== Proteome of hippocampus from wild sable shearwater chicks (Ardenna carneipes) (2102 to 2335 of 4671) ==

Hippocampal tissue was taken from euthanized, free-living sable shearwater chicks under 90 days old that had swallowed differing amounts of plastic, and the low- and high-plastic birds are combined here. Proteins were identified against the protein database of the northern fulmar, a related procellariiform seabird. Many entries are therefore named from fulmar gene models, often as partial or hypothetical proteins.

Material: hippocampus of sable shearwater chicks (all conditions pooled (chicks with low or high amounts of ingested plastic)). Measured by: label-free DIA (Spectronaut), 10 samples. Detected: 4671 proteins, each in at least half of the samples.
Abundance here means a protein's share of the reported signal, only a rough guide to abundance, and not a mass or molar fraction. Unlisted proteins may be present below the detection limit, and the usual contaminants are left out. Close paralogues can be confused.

id,protein_name,share (ppm)
KFW10511.1,"Sphingomyelin phosphodiesterase 3, partial",52
XP_009580046.1,SH3-containing GRB2-like protein 3-interacting protein 1,52
KFW01585.1,3-mercaptopyruvate sulfurtransferase,52
KFV90622.1,S-phase kinase-associated protein 1,52
KFW11762.1,116 kDa U5 small nuclear ribonucleoprotein component,52
KFW02367.1,"Coiled-coil domain-containing protein 6, partial",52
KFV99754.1,"Protein argonaute-3, partial",52
KFV89070.1,"Surfeit locus protein 4, partial",52
KFV91434.1,"Phosphatidylinositol 4,5-bisphosphate 3-kinase catalytic subunit alpha isoform",52
XP_009574609.1,"6-phosphogluconolactonase, partial",52
XP_009572512.1,ras-related protein Rab-33B,52
KFV90152.1,hypothetical protein N327_05223,52
KFW06327.1,"SH3 and multiple ankyrin repeat domains protein 3, partial",52
KFV92294.1,"Disintegrin and metalloproteinase domain-containing protein 10, partial",52
XP_009571909.1,reticulon-4 receptor,52
XP_009574947.1,"cullin-2, partial",52
KFV96962.1,Growth factor receptor-bound protein 2,52
XP_009581939.1,"glycine dehydrogenase (decarboxylating), mitochondrial-like, partial",52
KFW01676.1,"Alsin, partial",52
KFW03395.1,Leucine-rich repeat-containing protein 8A,52
XP_009583697.1,"acylpyruvase FAHD1, mitochondrial",52
XP_009585971.1,"low-density lipoprotein receptor-related protein 1-like, partial",52
XP_009580072.1,"CUGBP Elav-like family member 2, partial",52
XP_009572022.1,protein piccolo-like,52
XP_009573460.1,"glycerophosphodiester phosphodiesterase domain-containing protein 5, partial",52
XP_009579308.1,3-oxo-5-beta-steroid 4-dehydrogenase-like,52
XP_009582239.1,"dedicator of cytokinesis protein 9-like, partial",52
KFW08324.1,"Histone deacetylase 2, partial",51
KFV88998.1,"hypothetical protein N327_00567, partial",51
KFV97823.1,"Malectin, partial",51
XP_009585997.1,"leucine-rich repeat-containing protein 16A-like, partial",51
KFV98990.1,"Contactin-3, partial",51
KFV99856.1,"ER membrane protein complex subunit 7, partial",51
KFW10943.1,RIMS-binding protein 2,51
KFW08857.1,"Protein unc-13 B, partial",51
KFW10307.1,NADH dehydrogenase,51
KFW10539.1,Muscleblind-like 2,51
XP_009576598.1,"branched-chain-amino-acid aminotransferase, cytosolic, partial",51
KFV89183.1,DNA repair protein RAD50,51
KFW05560.1,"F-box only protein 21, partial",51
KFV99149.1,"DCN1-like 4, partial",51
XP_009576224.1,unconventional myosin-VI,51
KFV99050.1,"Glycerol-3-phosphate dehydrogenase 1-like, partial",51
XP_009582172.1,LOW QUALITY PROTEIN: pumilio homolog 1-like,51
KFW01769.1,Raftlin-2,51
KFV99136.1,"hypothetical protein N327_10335, partial",51
XP_009579475.1,RNA-binding protein with serine-rich domain 1,51
XP_009581661.1,"disintegrin and metalloproteinase domain-containing protein 23, partial",51
XP_009573752.1,"ryanodine receptor 2-like, partial",51
XP_009584184.1,"UHRF1-binding protein 1-like, partial",51
XP_009577496.1,"LOW QUALITY PROTEIN: protein pelota homolog, partial",51
KFV89121.1,"Coxsackievirus and adenovirus receptor, partial",51
KFV93088.1,"TBC domain-containing protein kinase-like, partial",51
XP_009573355.1,protein FAM126B,51
KFW08058.1,"Extended synaptotagmin-3, partial",51
XP_009570575.1,valacyclovir hydrolase,51
KFV98616.1,"hypothetical protein N327_06613, partial",51
KFW04118.1,"Spastin, partial",51
KFV96954.1,"Acetyl-coenzyme A synthetase, cytoplasmic, partial",51
KFV95132.1,"hypothetical protein N327_07426, partial",51
KFW11781.1,"Phosphatidylserine synthase 1, partial",51
XP_009571182.1,"C2 domain-containing protein 5, partial",50
KFW00393.1,"Multiple C2 and transmembrane domain-containing protein 1, partial",50
XP_009571213.1,actin-binding LIM protein 1,50
XP_009586444.1,"mitochondrial import receptor subunit TOM34, partial",50
KFW05326.1,"General vesicular transport factor p115, partial",50
KFV95654.1,"hypothetical protein N327_06612, partial",50
KFV89225.1,"ERO1-like beta, partial",50
XP_009580594.1,"prolyl endopeptidase, partial",50
KFV92549.1,"Contactin-associated protein-like 2, partial",50
XP_009582503.1,coiled-coil domain-containing protein 92,50
KFV91634.1,"NSFL1 cofactor p47, partial",50
KFV97651.1,"WD repeat-containing protein 11, partial",50
KFV97801.1,"Gamma-glutamyltransferase 7, partial",50
KFW12298.1,mRNA export factor,50
KFW03879.1,"Monoglyceride lipase, partial",50
KFV94200.1,"Glutathione S-transferase kappa 1, partial",50
XP_009572885.1,ADP-ribosylation factor GTPase-activating protein 1 isoform X1,50
XP_009579548.1,cytoplasmic dynein 1 intermediate chain 2 isoform X3,50
XP_009581417.1,potassium voltage-gated channel subfamily C member 1 isoform X1,50
XP_009578415.1,"alpha-methylacyl-CoA racemase-like, partial",50
KFV97786.1,"Acyl-CoA:lysophosphatidylglycerol acyltransferase 1, partial",50
XP_009583313.1,importin-9,50
KFW10220.1,"Importin subunit alpha-7, partial",50
KFV91828.1,"Transcription activator BRG1, partial",49
XP_009584990.1,mitochondrial translocator assembly and maintenance protein 41 homolog,49
KFV94596.1,"hypothetical protein N327_02244, partial",49
XP_009576971.1,"LOW QUALITY PROTEIN: protein ZNF365, partial",49
QOD97291.1,ATP synthase F0 subunit 6 (mitochondrion),49
KFV91412.1,"Leucine-rich repeat protein SHOC-2, partial",49
KFV90332.1,"Keratin, type I cytoskeletal 19, partial",49
XP_009585888.1,"serine/threonine-protein phosphatase 6 regulatory subunit 2, partial",49
XP_009581442.1,"malonyl-CoA decarboxylase, mitochondrial, partial",49
XP_009581651.1,"LOW QUALITY PROTEIN: caldesmon-like, partial",49
KFV89481.1,"Mitochondrial import inner membrane translocase subunit Tim21, partial",49
XP_009578208.1,"2,4-dienoyl-CoA reductase, mitochondrial, partial",49
KFW08065.1,"cAMP-specific 3',5'-cyclic phosphodiesterase 4B, partial",49
KFV98949.1,"Apoptosis-stimulating of p53 protein 1, partial",49
XP_009582599.1,"acyl-coenzyme A thioesterase 1-like, partial",49
XP_009576213.1,"myotubularin-related protein 5-like, partial",49
KFV98607.1,hypothetical protein N327_08212,49
KFV91279.1,"Protein XRP2, partial",49
XP_009583716.1,"isoleucine--tRNA ligase, cytoplasmic-like, partial",49
KFV98148.1,"hypothetical protein N327_05903, partial",49
KFW08736.1,TP53RK-binding protein,49
KFW04880.1,"Mitochondrial peptide methionine sulfoxide reductase, partial",48
KFW02956.1,"Copper homeostasis protein cutC, partial",48
XP_009572091.1,ephrin type-A receptor 5 isoform X1,48
KFW03748.1,"Immunoglobulin superfamily member 3, partial",48
KFV98573.1,"Insulin-like growth factor 2 mRNA-binding protein 3, partial",48
KFV91107.1,"Vitamin K epoxide reductase complex subunit 1-like 1, partial",48
XP_009583551.1,"ataxin-2, partial",48
XP_009574935.1,"adenosine kinase, partial",48
KFV98909.1,"Transmembrane protein 120A, partial",48
KFV91381.1,"Cystatin-B, partial",48
KFV99904.1,"Protein phosphatase 1B, partial",48
XP_009570907.1,"U4/U6 small nuclear ribonucleoprotein Prp4, partial",48
KFV90246.1,"Protein DEK, partial",48
XP_009585360.1,"trans-2-enoyl-CoA reductase, mitochondrial",48
KFW08326.1,"Tumor necrosis factor alpha-induced protein 8-like 3, partial",48
KFW02151.1,"Derlin-1, partial",48
KFW07857.1,Protein FAM49A,48
XP_009581527.1,"eukaryotic translation initiation factor 5B, partial",48
KFW03708.1,"Serine/arginine-rich splicing factor 6, partial",48
KFV89601.1,"hypothetical protein N327_10094, partial",48
KFV93807.1,,48
KFV96235.1,NADH dehydrogenase,48
KFW04716.1,"SH3 and PX domain-containing protein 2A, partial",48
KFW08990.1,"hypothetical protein N327_13211, partial",48
KFW11432.1,"Protein rogdi, partial",48
KFW09464.1,"Cysteine and histidine-rich domain-containing protein 1, partial",48
XP_009576659.1,"dynactin subunit 2, partial",48
KFW04752.1,"Pre-mRNA-processing factor 6, partial",47
XP_009580617.1,"LOW QUALITY PROTEIN: membrane-associated guanylate kinase, WW and PDZ domain-containing protein 2-like",47
KFV91041.1,Kinesin-like KIF3B,47
KFW01820.1,"Phosphatidylinositol 5-phosphate 4-kinase type-2 alpha, partial",47
XP_009586367.1,"D-erythrulose reductase, partial",47
KFV91761.1,"Ubiquitin-conjugating enzyme E2 variant 2, partial",47
KFW10332.1,Cytoplasmic protein NCK2,47
XP_009584970.1,"aggrecan core protein-like, partial",47
XP_009584397.1,"LOW QUALITY PROTEIN: disheveled-associated activator of morphogenesis 1-like, partial",47
XP_009575559.1,"neuroligin-4, X-linked",47
XP_009576749.1,"arfaptin-2-like, partial",47
KFW00710.1,"Phosphatidylinositol-binding clathrin assembly protein, partial",47
KFW03159.1,"Prolargin, partial",47
KFV89267.1,"Retinal rod rhodopsin-sensitive cGMP 3',5'-cyclic phosphodiesterase subunit delta, partial",47
XP_009571259.1,prolyl 4-hydroxylase subunit alpha-1 isoform X2,47
KFV93958.1,"Acyl-coenzyme A thioesterase 8, partial",47
KFW02592.1,"U2 small nuclear ribonucleoprotein B'', partial",47
KFV91119.1,"Transmembrane emp24 domain-containing protein 7, partial",47
XP_009578879.1,"spermatogenesis-associated serine-rich protein 2, partial",47
XP_009578039.1,"LIM and cysteine-rich domains protein 1-like, partial",47
KFV99111.1,"Ataxin-2, partial",47
KFW08665.1,"Armadillo repeat-containing protein 1, partial",47
XP_009580633.1,LOW QUALITY PROTEIN: rho GTPase-activating protein 21-like,47
XP_009574826.1,caskin-2,47
KFV99243.1,"S-methyl-5'-thioadenosine phosphorylase, partial",47
XP_009574199.1,carbamoyl-phosphate synthase,47
XP_009579295.1,"endonuclease G, mitochondrial, partial",47
KFW06037.1,"DAZ-associated protein 1, partial",47
KFW05126.1,"Sorting nexin-30, partial",47
KFV94120.1,"hypothetical protein N327_09677, partial",46
KFW09049.1,Calcium-binding protein 39,46
XP_009571469.1,"acyl carrier protein, mitochondrial, partial",46
XP_009580045.1,"latrophilin-3, partial",46
XP_009583388.1,"striatin-like, partial",46
KFW03539.1,"hypothetical protein N327_04355, partial",46
KFV96027.1,Cytosolic 5'-nucleotidase 3A,46
KFW12061.1,"Headcase protein, partial",46
XP_009586310.1,"voltage-dependent R-type calcium channel subunit alpha-1E-like, partial",46
KFV93287.1,"hypothetical protein N327_06429, partial",46
KFW08976.1,"hypothetical protein N327_12332, partial",46
KFV98615.1,"T-lymphoma invasion and metastasis-inducing protein 1, partial",46
KFV89539.1,"Scaffold attachment factor B1, partial",46
KFV94018.1,"COP9 signalosome complex subunit 8, partial",46
KFW01689.1,Transmembrane protein 63B,46
XP_009577459.1,"vacuolar protein sorting-associated protein 8 homolog, partial",46
XP_009574930.1,receptor-type tyrosine-protein phosphatase epsilon,46
KFW03891.1,"EH domain-containing protein 4, partial",46
XP_009575042.1,"LOW QUALITY PROTEIN: importin-7, partial",46
KFW07260.1,"Metaxin-2, partial",46
XP_009572971.1,"oxidation resistance protein 1-like, partial",46
KFV93815.1,"Thioredoxin domain-containing protein 17, partial",46
KFV96658.1,"Opioid growth factor receptor, partial",46
XP_009583101.1,"LOW QUALITY PROTEIN: 28S ribosomal protein S17, mitochondrial",46
XP_009578544.1,"acetolactate synthase-like protein, partial",46
KFW07993.1,"hypothetical protein N327_08680, partial",46
KFV95974.1,"Protein FAM73B, partial",46
KFV89633.1,"Polymerase delta-interacting protein 2, partial",46
XP_009584813.1,la-related protein 6,46
XP_009584083.1,"neurolysin, mitochondrial-like, partial",46
KFW03648.1,"Oligophrenin-1, partial",46
KFW05210.1,"UPF0505 protein C16orf62, partial",46
KFV94245.1,"Diphosphoinositol polyphosphate phosphohydrolase 1, partial",46
KFW02208.1,"hypothetical protein N327_02938, partial",46
KFV96887.1,"ATP-binding cassette sub-family F member 2, partial",45
KFV90201.1,"Neurexin-3, partial",45
XP_009573003.1,"afadin-like, partial",45
KFV95543.1,"hypothetical protein N327_12549, partial",45
KFV89191.1,"Protein spire 1, partial",45
XP_009579991.1,LOW QUALITY PROTEIN: calbindin-like,45
XP_009570329.1,NADH dehydrogenase,45
KFV90942.1,"hypothetical protein N327_05246, partial",45
XP_009570878.1,"contactin-associated protein-like 5, partial",45
KFV91945.1,"Vacuolar protein sorting-associated protein VTA1, partial",45
XP_009581045.1,"exocyst complex component 6B, partial",45
XP_009570696.1,"voltage-dependent N-type calcium channel subunit alpha-1B-like, partial",45
KFW04961.1,"Dehydrogenase/reductase SDR family member 12, partial",45
KFW04833.1,"Bcl-2-associated transcription factor 1, partial",45
XP_009576804.1,ATP-dependent RNA helicase DDX42,45
XP_009572411.1,"60S ribosomal protein L36a, partial",45
XP_009582771.1,"microtubule-associated protein 6, partial",45
KFV94249.1,"hypothetical protein N327_05300, partial",45
XP_009571771.1,epidermal growth factor receptor substrate 15-like 1,45
KFW03886.1,"Lambda-crystallin, partial",45
KFW08049.1,"A-kinase anchor protein SPHKAP, partial",45
XP_009585846.1,"alpha-2-macroglobulin-like, partial",45
XP_009582842.1,"CTP synthase 2-like, partial",45
KFV89818.1,"Zinc finger FYVE domain-containing protein 19, partial",45
XP_009575763.1,"thiosulfate sulfurtransferase, partial",45
XP_009580551.1,neurobeachin-like,45
KFV90565.1,"Dynactin subunit 5, partial",45
KFV98922.1,"Alpha-endosulfine, partial",44
XP_009577064.1,"uncharacterized protein LOC104077503, partial",44
XP_009585684.1,LOW QUALITY PROTEIN: kinesin-associated protein 3,44
KFV96774.1,"Translocation protein SEC63, partial",44
XP_009570762.1,"disco-interacting protein 2 homolog A, partial",44
KFV90980.1,"Signal recognition particle 9 kDa protein, partial",44
XP_009583708.1,serine/threonine-protein kinase MST4,44
XP_009570936.1,"rho guanine nucleotide exchange factor 12, partial",44
KFW03275.1,"Isoamyl acetate-hydrolyzing esterase 1, partial",44
KFW08364.1,"Serine/threonine-protein kinase STK11, partial",44
KFW11194.1,"ATP-binding cassette sub-family F member 3, partial",44
KFW07975.1,"hypothetical protein N327_08206, partial",44